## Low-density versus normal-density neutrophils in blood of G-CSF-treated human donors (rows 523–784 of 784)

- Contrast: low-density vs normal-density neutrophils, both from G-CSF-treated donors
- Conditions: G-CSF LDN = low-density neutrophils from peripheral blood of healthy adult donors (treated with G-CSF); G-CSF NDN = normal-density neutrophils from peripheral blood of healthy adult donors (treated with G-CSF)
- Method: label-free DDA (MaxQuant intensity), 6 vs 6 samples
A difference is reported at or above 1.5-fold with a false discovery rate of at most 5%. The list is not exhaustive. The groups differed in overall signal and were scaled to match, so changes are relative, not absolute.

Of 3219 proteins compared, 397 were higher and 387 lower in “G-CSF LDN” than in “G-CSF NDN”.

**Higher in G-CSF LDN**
- Sarcoplasmic/endoplasmic reticulum calcium ATPase 2 (ATP2A2) — 2.4×, 6/6 agree, q=0.004
- Large ribosomal subunit protein eL6 (RPL6) — 2.4×, 6/6 agree, q=0.02
- Enhancer of mRNA-decapping protein 4 (EDC4) — 2.3×, 6/6 agree, q=0.007
- NADH dehydrogenase [ubiquinone] flavoprotein 1, mitochondrial (NDUFV1) — 2.3×, 6/6 agree, q=0.02
- Pseudouridylate synthase 1 homolog (PUS1) — 2.3×, 6/6 agree, q=0.03
- WD40 repeat-containing protein SMU1 (SMU1) — 2.3×, 6/6 agree, q=0.01
- RNA transcription, translation and transport factor protein (RTRAF) — 2.3×, 6/6 agree, q=0.05
- Small ribosomal subunit protein eS7 (RPS7) — 2.3×, 6/6 agree, q=0.002
- Transcriptional repressor p66-alpha (GATAD2A) — 2.3×, 6/6 agree, q=0.03
- Large ribosomal subunit protein eL14 (RPL14) — 2.3×, 6/6 agree, q=0.01
- DNA-3-methyladenine glycosylase (MPG) — 2.3×, 6/6 agree, q=0.04
- Large ribosomal subunit protein uL15 (RPL27A) — 2.3×, 6/6 agree, q=0.008
- CDKN2A-interacting protein (CDKN2AIP) — 2.3×, 6/6 agree, q=0.03
- Zinc finger CCCH-type antiviral protein 1 (ZC3HAV1) — 2.3×, 6/6 agree, q=0.02
- FACT complex subunit SSRP1 (SSRP1) — 2.3×, 6/6 agree, q=0.02
- Large ribosomal subunit protein eL8 (RPL7A) — 2.3×, 6/6 agree, q=0.02
- Lipid scramblase CLPTM1L (CLPTM1L) — 2.3×, 6/6 agree, q=0.03
- Eukaryotic translation initiation factor 3 subunit H (EIF3H) — 2.3×, 6/6 agree, q=0.02
- Proteasome activator complex subunit 3 (PSME3) — 2.3×, 6/6 agree, q=0.001
- Large ribosomal subunit protein uL5 (RPL11) — 2.3×, 6/6 agree, q=0.03
- Protein transport protein Sec24D (SEC24D) — 2.2×, 6/6 agree, q=0.008
- Small ribosomal subunit protein eS28 (RPS28) — 2.2×, 6/6 agree, q=0.007
- Small ribosomal subunit protein uS11 (RPS14) — 2.2×, 6/6 agree, q=0.04
- Large ribosomal subunit protein uL18 (RPL5) — 2.2×, 6/6 agree, q=0.007
- RNA-binding protein 3 (RBM3) — 2.2×, 6/6 agree, q=0.004
- Methionine--tRNA ligase, cytoplasmic (MARS1) — 2.2×, 6/6 agree, q=0.02
- Large ribosomal subunit protein eL36 (RPL36) — 2.2×, 6/6 agree, q=0.007
- Mitochondrial import receptor subunit TOM70 (TOMM70) — 2.2×, 6/6 agree, q=0.04
- Enhancer of rudimentary homolog (ERH) — 2.2×, 5/6 agree, q=0.04
- Kinetochore protein Spc24 (SPC24) — 2.2×, 6/6 agree, q=0.04
- Large ribosomal subunit protein eL38 (RPL38) — 2.2×, 6/6 agree, q=0.04
- Pre-mRNA-splicing factor 38A (PRPF38A) — 2.2×, 6/6 agree, q=0.05
- Protein disulfide-isomerase A4 (PDIA4) — 2.2×, 6/6 agree, q=0.002
- Cytosolic non-specific dipeptidase (CNDP2) — 2.2×, 6/6 agree, q=0.04
- Leucine-rich repeat-containing protein 59 (LRRC59) — 2.2×, 6/6 agree, q=0.001
- Large ribosomal subunit protein eL20 (RPL18A) — 2.2×, 6/6 agree, q=0.03
- Histone deacetylase 1 (HDAC1) — 2.2×, 5/6 agree, q=0.03
- Interleukin-17 receptor A (IL17RA) — 2.2×, 6/6 agree, q=0.05
- Eukaryotic translation initiation factor 4 gamma 1 (EIF4G1) — 2.2×, 6/6 agree, q=0.001
- Cystatin-F (CST7) — 2.2×, 6/6 agree, q=0.01
- Eukaryotic translation initiation factor 5B (EIF5B) — 2.2×, 6/6 agree, q=0.03
- Splicing factor 3A subunit 3 (SF3A3) — 2.2×, 6/6 agree, q=0.02
- SWI/SNF-related matrix-associated actin-dependent regulator of chromatin subfamily A member 2 (SMARCA2/SMARCA4) — 2.2×, 6/6 agree, q=0.02
- ATP-binding cassette sub-family F member 1 (ABCF1) — 2.2×, 6/6 agree, q=0.03
- Small ribosomal subunit protein eS12 (RPS12) — 2.2×, 6/6 agree, q=0.04
- 17S U2 SnRNP complex component HTATSF1 (HTATSF1) — 2.1×, 6/6 agree, q=0.02
- Eukaryotic initiation factor 4A-III (EIF4A3) — 2.1×, 6/6 agree, q=0.02
- Alanine--tRNA ligase, cytoplasmic (AARS1) — 2.1×, 6/6 agree, q=0.008
- NADH-ubiquinone oxidoreductase 75 kDa subunit, mitochondrial (NDUFS1) — 2.1×, 6/6 agree, q=0.01
- Condensin complex subunit 1 (NCAPD2) — 2.1×, 6/6 agree, q=0.03
- DnaJ homolog subfamily C member 3 (DNAJC3) — 2.1×, 6/6 agree, q=0.03
- DAZ-associated protein 1 (DAZAP1) — 2.1×, 6/6 agree, q=0.03
- Nuclear pore complex protein Nup133 (NUP133) — 2.1×, 6/6 agree, q=0.02
- Regulator of nonsense transcripts 1 (UPF1) — 2.1×, 6/6 agree, q=0.003
- Protein BUD31 homolog (BUD31) — 2.1×, 6/6 agree, q=0.05
- Sister chromatid cohesion protein PDS5 homolog A (PDS5A) — 2.1×, 6/6 agree, q=0.04
- Pyruvate dehydrogenase E1 component subunit beta, mitochondrial (PDHB) — 2.1×, 6/6 agree, q=0.01
- Cation-dependent mannose-6-phosphate receptor (M6PR) — 2.1×, 6/6 agree, q=0.02
- Large ribosomal subunit protein eL22 (RPL22) — 2.1×, 6/6 agree, q=0.009
- ATP synthase peripheral stalk subunit OSCP, mitochondrial (ATP5PO) — 2×, 6/6 agree, q=0.02
- Small ribosomal subunit protein eS1 (RPS3A) — 2×, 6/6 agree, q=0.03
- SUMO-activating enzyme subunit 2 (UBA2) — 2×, 6/6 agree, q=0.03
- THO complex subunit 2 (THOC2) — 2×, 6/6 agree, q=0.03
- Splicing factor 3B subunit 1 (SF3B1) — 2×, 6/6 agree, q=0.004
- Small ribosomal subunit protein uS5 (RPS2) — 2×, 6/6 agree, q=0.02
- Protein arginine N-methyltransferase 1 (PRMT1) — 2×, 6/6 agree, q=0.02
- Apoptosis-inducing factor 1, mitochondrial (AIFM1) — 2×, 6/6 agree, q=0.02
- Cleavage and polyadenylation specificity factor subunit 6 (CPSF6) — 2×, 6/6 agree, q=0.006
- ATP-dependent RNA helicase DDX39A (DDX39A) — 2×, 6/6 agree, q=0.02
- Stalled ribosome sensor GCN1 (GCN1) — 2×, 6/6 agree, q=0.01
- Cullin-1 (CUL1) — 2×, 6/6 agree, q=0.03
- Eukaryotic initiation factor 4A-I (EIF4A1) — 2×, 6/6 agree, q=0.007
- Translocon-associated protein subunit delta (SSR4) — 2×, 6/6 agree, q=0.003
- Trifunctional purine biosynthetic protein adenosine-3 (GART) — 2×, 6/6 agree, q=0.006
- Protein RCC2 (RCC2) — 2×, 6/6 agree, q=0.008
- Dolichyl-diphosphooligosaccharide--protein glycosyltransferase subunit STT3A (STT3A) — 2×, 6/6 agree, q=0.04
- Deoxynucleoside triphosphate triphosphohydrolase SAMHD1 (SAMHD1) — 2×, 6/6 agree, q=0.03
- Nucleolar protein 58 (NOP58) — 2×, 6/6 agree, q=0.04
- Dolichyl-diphosphooligosaccharide--protein glycosyltransferase subunit DAD1 (DAD1) — 1.9×, 6/6 agree, q=0.05
- Heterogeneous nuclear ribonucleoprotein D-like (HNRNPDL) — 1.9×, 6/6 agree, q=0.03
- Polyadenylate-binding protein 1 (PABPC1) — 1.9×, 6/6 agree, q=0.007
- Endoplasmin (HSP90B1) — 1.9×, 6/6 agree, q=0.0003
- DnaJ homolog subfamily C member 7 (DNAJC7) — 1.9×, 6/6 agree, q=0.03
- CCR4-NOT transcription complex subunit 1 (CNOT1) — 1.9×, 6/6 agree, q=0.04
- Apoptosis inhibitor 5 (API5) — 1.9×, 6/6 agree, q=0.03
- ATP-dependent RNA helicase DHX15 (DHX15) — 1.9×, 6/6 agree, q=0.02
- Protein disulfide-isomerase A6 (PDIA6) — 1.9×, 6/6 agree, q=0.005
- NADH dehydrogenase [ubiquinone] 1 alpha subcomplex subunit 10, mitochondrial (NDUFA10) — 1.9×, 6/6 agree, q=0.04
- Glutamine--fructose-6-phosphate aminotransferase [isomerizing] 1 (GFPT1) — 1.9×, 6/6 agree, q=0.04
- Protein NDRG1 (NDRG1) — 1.9×, 6/6 agree, q=0.03
- Pre-mRNA-processing factor 19 (PRPF19) — 1.9×, 5/6 agree, q=0.03
- Dihydrolipoyllysine-residue succinyltransferase component of 2-oxoglutarate dehydrogenase complex, mitochondrial (DLST) — 1.8×, 6/6 agree, q=0.03
- Stress-70 protein, mitochondrial (HSPA9) — 1.8×, 6/6 agree, q=0.04
- Eukaryotic translation initiation factor 3 subunit I (EIF3I) — 1.8×, 6/6 agree, q=0.02
- Mitotic checkpoint protein BUB3 (BUB3) — 1.8×, 6/6 agree, q=0.05
- Small nuclear ribonucleoprotein Sm D3 (SNRPD3) — 1.8×, 6/6 agree, q=0.04
- Translocation protein SEC63 homolog (SEC63) — 1.8×, 6/6 agree, q=0.04
- RNA helicase aquarius (AQR) — 1.8×, 6/6 agree, q=0.03
- Rho guanine nucleotide exchange factor 2 (ARHGEF2) — 1.8×, 6/6 agree, q=0.03
- Prohibitin-2 (PHB2) — 1.8×, 6/6 agree, q=0.03
- Heterogeneous nuclear ribonucleoprotein L-like (HNRNPLL) — 1.8×, 6/6 agree, q=0.03
- 26S proteasome non-ATPase regulatory subunit 1 (PSMD1) — 1.8×, 6/6 agree, q=0.02
- U5 small nuclear ribonucleoprotein 200 kDa helicase (SNRNP200) — 1.8×, 6/6 agree, q=0.004
- Matrin-3 (MATR3) — 1.7×, 6/6 agree, q=0.02
- Cell cycle and apoptosis regulator protein 2 (CCAR2) — 1.7×, 6/6 agree, q=0.04
- Glutamine--tRNA ligase (QARS1) — 1.7×, 6/6 agree, q=0.03
- Signal recognition particle receptor subunit beta (SRPRB) — 1.7×, 6/6 agree, q=0.02
- Insulin-degrading enzyme (IDE) — 1.7×, 6/6 agree, q=0.05
- Bifunctional glutamate/proline--tRNA ligase (EPRS1) — 1.7×, 6/6 agree, q=0.03
- Beta-adrenergic receptor kinase 1 (GRK2) — 1.7×, 6/6 agree, q=0.03
- Elongation factor 2 (EEF2) — 1.7×, 6/6 agree, q=0.003
- ATP-dependent RNA helicase DDX3X (DDX3X) — 1.6×, 6/6 agree, q=0.05
- Dolichyl-diphosphooligosaccharide--protein glycosyltransferase subunit 2 (RPN2) — 1.6×, 6/6 agree, q=0.04
- Heterogeneous nuclear ribonucleoprotein A3 (HNRNPA3) — 1.6×, 6/6 agree, q=0.009
- Myeloid-derived growth factor (MYDGF) — 1.6×, 6/6 agree, q=0.03
- Heterogeneous nuclear ribonucleoprotein R (HNRNPR) — 1.6×, 6/6 agree, q=0.02
- X-ray repair cross-complementing protein 5 (XRCC5) — 1.6×, 6/6 agree, q=0.03
- Splicing factor 3B subunit 3 (SF3B3) — 1.6×, 6/6 agree, q=0.05
- Probable ATP-dependent RNA helicase DDX6 (DDX6) — 1.6×, 6/6 agree, q=0.03
- Eukaryotic translation initiation factor 3 subunit A (EIF3A) — 1.5×, 6/6 agree, q=0.03
- GTP-binding nuclear protein Ran (RAN) — 1.5×, 6/6 agree, q=0.009
- Splicing factor, proline- and glutamine-rich (SFPQ) — 1.5×, 6/6 agree, q=0.02
- Heterogeneous nuclear ribonucleoproteins A2/B1 (HNRNPA2B1) — 1.5×, 6/6 agree, q=0.03

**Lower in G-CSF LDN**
- Mast cell-expressed membrane protein 1 (MCEMP1) — 2.3×, 6/6 agree, q=0.02
- Pleckstrin homology domain-containing family O member 2 (PLEKHO2) — 2.3×, 6/6 agree, q=0.05
- Guanine nucleotide-binding protein G(I)/G(S)/G(O) subunit gamma-2 (GNG2) — 2.3×, 6/6 agree, q=0.01
- Annexin A1 (ANXA1) — 2.3×, 6/6 agree, q=0.0004
- Oxysterol-binding protein-related protein 2 (OSBPL2) — 2.3×, 5/5 agree, q=0.04
- Guanine nucleotide-binding protein G(i) subunit alpha-3 (GNAI3) — 2.3×, 6/6 agree, q=0.04
- Apolipoprotein B receptor (APOBR) — 2.3×, 6/6 agree, q=0.01
- Moesin (MSN) — 2.3×, 6/6 agree, q=0.0006
- Neprilysin (MME) — 2.3×, 5/5 agree, q=0.04
- Arf-GAP with SH3 domain, ANK repeat and PH domain-containing protein 1 (ASAP1) — 2.3×, 6/6 agree, q=0.002
- Neutrophil cytosol factor 4 (NCF4) — 2.3×, 6/6 agree, q=0.0007
- Vasodilator-stimulated phosphoprotein (VASP) — 2.3×, 6/6 agree, q=0.004
- NLR family CARD domain-containing protein 4 (NLRC4) — 2.2×, 6/6 agree, q=0.02
- Amyloid beta A4 precursor protein-binding family B member 1-interacting protein (APBB1IP) — 2.2×, 6/6 agree, q=0.005
- Ras-related protein Rab-3D (RAB3D) — 2.2×, 6/6 agree, q=0.02
- Serine/threonine-protein phosphatase 2A activator (PTPA) — 2.2×, 6/6 agree, q=0.04
- SH3 domain-binding glutamic acid-rich-like protein 3 (SH3BGRL3) — 2.2×, 6/6 agree, q=0.03
- Pro-interleukin-16 (IL16) — 2.2×, 6/6 agree, q=0.02
- Rho GTPase-activating protein 9 (ARHGAP9) — 2.2×, 6/6 agree, q=0.009
- Adenylyl cyclase-associated protein 1 (CAP1) — 2.2×, 6/6 agree, q=0.01
- Ras GTPase-activating-like protein IQGAP1 (IQGAP1) — 2.2×, 6/6 agree, q=0.0001
- Formin-binding protein 1 (FNBP1) — 2.2×, 6/6 agree, q=0.006
- Glucose-6-phosphate 1-dehydrogenase (G6PD) — 2.2×, 6/6 agree, q=0.0002
- V-type proton ATPase catalytic subunit A (ATP6V1A) — 2.2×, 6/6 agree, q=0.0008
- WAS/WASL-interacting protein family member 1 (WIPF1) — 2.2×, 6/6 agree, q=0.02
- IST1 homolog (IST1) — 2.2×, 6/6 agree, q=0.01
- Arylsulfatase B (ARSB) — 2.2×, 6/6 agree, q=0.04
- Cystatin-B (CSTB) — 2.2×, 6/6 agree, q=0.03
- F-actin-capping protein subunit beta (CAPZB) — 2.2×, 6/6 agree, q=0.002
- Myotrophin (MTPN) — 2.2×, 6/6 agree, q=0.05
- Profilin-1 (PFN1) — 2.2×, 6/6 agree, q=0.002
- Glycolipid transfer protein (GLTP) — 2.1×, 6/6 agree, q=0.04
- Phosphatidylinositol 3-kinase regulatory subunit alpha (PIK3R1) — 2.1×, 6/6 agree, q=0.006
- Calpain small subunit 1 (CAPNS1) — 2.1×, 6/6 agree, q=0.009
- Protein kinase C and casein kinase substrate in neurons protein 2 (PACSIN2) — 2.1×, 6/6 agree, q=0.002
- CYFIP-related Rac1 interactor B (CYRIB) — 2.1×, 6/6 agree, q=0.0003
- Osteoclast-stimulating factor 1 (OSTF1) — 2.1×, 6/6 agree, q=0.02
- Coronin-1C (CORO1C) — 2.1×, 6/6 agree, q=0.03
- Ankyrin repeat domain-containing protein 13A (ANKRD13A) — 2.1×, 6/6 agree, q=0.03
- Growth factor receptor-bound protein 2 (GRB2) — 2.1×, 6/6 agree, q=0.008
- Grancalcin (GCA) — 2.1×, 6/6 agree, q=0.03
- Peroxiredoxin-5, mitochondrial (PRDX5) — 2.1×, 6/6 agree, q=0.01
- Delta(14)-sterol reductase LBR (LBR) — 2.1×, 6/6 agree, q=0.004
- Syntaxin-7 (STX7) — 2.1×, 6/6 agree, q=0.02
- Brain acid soluble protein 1 (BASP1) — 2.1×, 6/6 agree, q=0.02
- Adipocyte plasma membrane-associated protein (APMAP) — 2.1×, 6/6 agree, q=0.007
- Adhesion G protein-coupled receptor E5 (ADGRE5) — 2.1×, 6/6 agree, q=0.006
- Calcium-binding protein 39 (CAB39) — 2.1×, 6/6 agree, q=0.003
- Platelet-activating factor acetylhydrolase IB subunit alpha2 (PAFAH1B2) — 2.1×, 6/6 agree, q=0.02
- Myosin light polypeptide 6 (MYL6) — 2×, 6/6 agree, q=0.02
- Ras GTPase-activating-like protein IQGAP2 (IQGAP2) — 2×, 6/6 agree, q=0.007
- Docking protein 3 (DOK3) — 2×, 6/6 agree, q=0.04
- Prosaposin (PSAP) — 2×, 6/6 agree, q=0.01
- Flotillin-1 (FLOT1) — 2×, 6/6 agree, q=0.001
- Myeloid cell nuclear differentiation antigen (MNDA) — 2×, 6/6 agree, q=0.003
- Lysosome-associated membrane glycoprotein 2 (LAMP2) — 2×, 6/6 agree, q=0.03
- Glycogenin-1 (GYG1) — 2×, 6/6 agree, q=0.004
- Protein DEK (DEK) — 2×, 6/6 agree, q=0.02
- Scaffold protein ILK (ILK) — 2×, 6/6 agree, q=0.02
- Major vault protein (MVP) — 2×, 6/6 agree, q=0.02
- Glutathione S-transferase P (GSTP1) — 2×, 6/6 agree, q=0.02
- Ras-related protein Rab-2A (RAB2A) — 2×, 6/6 agree, q=0.02
- AMP deaminase 3 (AMPD3) — 2×, 6/6 agree, q=0.03
- Guanine nucleotide-binding protein G(I)/G(S)/G(T) subunit beta-1 (GNB1) — 2×, 6/6 agree, q=0.007
- Protein Aster-A (GRAMD1A) — 2×, 6/6 agree, q=0.05
- Twinfilin-2 (TWF2) — 1.9×, 6/6 agree, q=0.02
- Alpha-1-antitrypsin (SERPINA1) — 1.9×, 6/6 agree, q=0.02
- Unconventional myosin-If (MYO1F) — 1.9×, 6/6 agree, q=0.01
- Cathepsin Z (CTSZ) — 1.9×, 6/6 agree, q=0.03
- E3 ubiquitin-protein ligase CBL (CBL) — 1.9×, 6/6 agree, q=0.04
- Annexin A3 (ANXA3) — 1.9×, 6/6 agree, q=0.002
- Flotillin-2 (FLOT2) — 1.9×, 6/6 agree, q=0.006
- Alpha-actinin-1 (ACTN1) — 1.9×, 6/6 agree, q=0.002
- Interleukin-1 receptor-associated kinase 3 (IRAK3) — 1.9×, 6/6 agree, q=0.05
- Bactericidal permeability-increasing protein (BPI) — 1.9×, 6/6 agree, q=0.02
- Puromycin-sensitive aminopeptidase (NPEPPS) — 1.9×, 6/6 agree, q=0.01
- Protein mono-ADP-ribosyltransferase PARP4 (PARP4) — 1.9×, 6/6 agree, q=0.02
- Protein PEAK3 (PEAK3) — 1.9×, 6/6 agree, q=0.05
- Interferon-induced 35 kDa protein (IFI35) — 1.9×, 6/6 agree, q=0.02
- Annexin A5 (ANXA5) — 1.9×, 6/6 agree, q=0.03
- Sortilin-related receptor (SORL1) — 1.9×, 6/6 agree, q=0.008
- High mobility group protein B2 (HMGB2) — 1.9×, 6/6 agree, q=0.03
- Gamma-glutamyl hydrolase (GGH) — 1.9×, 6/6 agree, q=0.004
- 1-phosphatidylinositol 4,5-bisphosphate phosphodiesterase gamma-2 (PLCG2) — 1.9×, 6/6 agree, q=0.03
- Fructose-bisphosphate aldolase C (ALDOC) — 1.8×, 6/6 agree, q=0.02
- Myosin-9 (MYH9) — 1.8×, 6/6 agree, q=0.0007
- Rho GTPase-activating protein 4 (ARHGAP4) — 1.8×, 6/6 agree, q=0.01
- Cation-independent mannose-6-phosphate receptor (IGF2R) — 1.8×, 6/6 agree, q=0.008
- Rho guanine nucleotide exchange factor 1 (ARHGEF1) — 1.8×, 6/6 agree, q=0.01
- Protein XRP2 (RP2) — 1.8×, 6/6 agree, q=0.04
- Gelsolin (GSN) — 1.8×, 6/6 agree, q=0.002
- F-actin-capping protein subunit alpha-2 (CAPZA2) — 1.8×, 6/6 agree, q=0.03
- Lysosome-associated membrane glycoprotein 1 (LAMP1) — 1.8×, 5/6 agree, q=0.05
- Actin, cytoplasmic 2 (ACTG1) — 1.8×, 6/6 agree, q=0.04
- Protein S100-A8 (S100A8) — 1.8×, 6/6 agree, q=0.03
- Myosin regulatory light chain 12A (MYL12A/MYL12B/MYL9) — 1.8×, 6/6 agree, q=0.02
- Annexin A4 (ANXA4) — 1.8×, 6/6 agree, q=0.006
- Arf-GAP with Rho-GAP domain, ANK repeat and PH domain-containing protein 1 (ARAP1) — 1.8×, 6/6 agree, q=0.03
- WD repeat-containing protein 1 (WDR1) — 1.8×, 6/6 agree, q=0.003
- Actin-related protein 2/3 complex subunit 3 (ARPC3) — 1.8×, 6/6 agree, q=0.01
- Cytochrome P450 4F3 (CYP4F3) — 1.8×, 6/6 agree, q=0.02
- Guanine nucleotide-binding protein G(i) subunit alpha-2 (GNAI2) — 1.8×, 6/6 agree, q=0.03
- Syntaxin-binding protein 2 (STXBP2) — 1.8×, 6/6 agree, q=0.03
- Signal transducer and activator of transcription 5B (STAT5B) — 1.8×, 6/6 agree, q=0.009
- Cytokine receptor-like factor 3 (CRLF3) — 1.8×, 6/6 agree, q=0.02
- 14-3-3 protein zeta/delta (YWHAZ) — 1.8×, 6/6 agree, q=0.003
- LIM and SH3 domain protein 1 (LASP1) — 1.8×, 6/6 agree, q=0.03
- Myeloblastin (PRTN3) — 1.8×, 6/6 agree, q=0.02
- Dynactin subunit 1 (DCTN1) — 1.7×, 6/6 agree, q=0.04
- Rho GTPase-activating protein 1 (ARHGAP1) — 1.7×, 6/6 agree, q=0.009
- PML-RARA-regulated adapter molecule 1 (PRAM1) — 1.7×, 6/6 agree, q=0.04
- Myristoylated alanine-rich C-kinase substrate (MARCKS) — 1.7×, 6/6 agree, q=0.05
- UTP--glucose-1-phosphate uridylyltransferase (UGP2) — 1.7×, 6/6 agree, q=0.009
- Serine/threonine-protein kinase PAK 2 (PAK2) — 1.7×, 6/6 agree, q=0.04
- Tyrosine-protein kinase CSK (CSK) — 1.7×, 5/6 agree, q=0.05
- Arginase-1 (ARG1) — 1.7×, 6/6 agree, q=0.04
- Dynamin-2 (DNM2) — 1.7×, 6/6 agree, q=0.02
- Neutrophil elastase (ELANE) — 1.7×, 6/6 agree, q=0.02
- Dipeptidyl peptidase 1 (CTSC) — 1.7×, 6/6 agree, q=0.01
- Ras-related protein Rab-7a (RAB7A) — 1.7×, 6/6 agree, q=0.01
- Sialic acid-binding Ig-like lectin 5 (SIGLEC5) — 1.7×, 5/6 agree, q=0.05
- EF-hand domain-containing protein D2 (EFHD2) — 1.6×, 6/6 agree, q=0.03
- Ras-related protein Rap-2c (RAP2C) — 1.6×, 6/6 agree, q=0.03
- Coronin-7 (CORO7) — 1.6×, 6/6 agree, q=0.03
- Talin-1 (TLN1) — 1.6×, 6/6 agree, q=0.008
- Vinculin (VCL) — 1.6×, 6/6 agree, q=0.02
- DCC-interacting protein 13-alpha (APPL1) — 1.6×, 6/6 agree, q=0.03
- Rho GDP-dissociation inhibitor 2 (ARHGDIB) — 1.6×, 6/6 agree, q=0.03
- Actin-related protein 2/3 complex subunit 2 (ARPC2) — 1.6×, 6/6 agree, q=0.03
- Actin-related protein 2/3 complex subunit 1B (ARPC1B) — 1.6×, 6/6 agree, q=0.02
- Protein-tyrosine kinase 2-beta (PTK2B) — 1.6×, 6/6 agree, q=0.04
- Aldo-keto reductase family 1 member A1 (AKR1A1) — 1.6×, 6/6 agree, q=0.03
- Fermitin family homolog 3 (FERMT3) — 1.6×, 6/6 agree, q=0.01
- V-type proton ATPase subunit B, brain isoform (ATP6V1B2) — 1.6×, 6/6 agree, q=0.02
- Annexin A6 (ANXA6) — 1.5×, 6/6 agree, q=0.003
- Glyoxalase domain-containing protein 4 (GLOD4) — 1.5×, 6/6 agree, q=0.04
- Reticulon-4 (RTN4) — 1.5×, 6/6 agree, q=0.03
- Myeloperoxidase (MPO) — 1.5×, 6/6 agree, q=0.02
- Ras-related C3 botulinum toxin substrate 2 (RAC2) — 1.5×, 6/6 agree, q=0.02